## PI 17:0_22:6

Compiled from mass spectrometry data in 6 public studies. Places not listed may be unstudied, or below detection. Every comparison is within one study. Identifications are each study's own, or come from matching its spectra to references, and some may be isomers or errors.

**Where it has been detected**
* basal ganglia (Mus musculus) — 2 studies
* cerebellum (Mus musculus) — 2 studies
* cerebral cortex (Mus musculus) — 2 studies
* hypothalamus (Mus musculus) — 2 studies
* medulla (Mus musculus) — 2 studies
* midbrain (Mus musculus) — 2 studies
* olfactory bulb (Mus musculus) — 2 studies
* pons (Mus musculus) — 2 studies
* thalamus (Mus musculus) — 2 studies
* skeletal muscle (Danio rerio) — 1 study
* RCC4 cells (Homo sapiens) — 1 study
* kidney (Mus musculus) — 1 study
* liver (Mus musculus) — 1 study
* skeletal muscle (Mus musculus) — 1 study
* hippocampus (Mus musculus) — 1 study
* bone marrow-derived macrophages (Mus musculus) — 1 study

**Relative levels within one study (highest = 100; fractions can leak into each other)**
* Mus musculus: medulla 100, olfactory bulb 93, pons 84, midbrain 61, down to hippocampus 1

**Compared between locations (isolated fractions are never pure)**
* cerebellum vs cerebral cortex, both 16 weeks old — Mus musculus — 3.3-fold higher (n=16)
* cerebellum vs cerebral cortex — brain regions of 92-week-old wild-type C57BL/6N mice — 1.7-fold higher (n=16)
* hippocampus vs cerebral cortex — brain regions of 92-week-old wild-type C57BL/6N mice — 18-fold lower (n=16)
* olfactory bulb vs cerebral cortex — brain regions of 92-week-old wild-type C57BL/6N mice — 2.7-fold higher (n=15)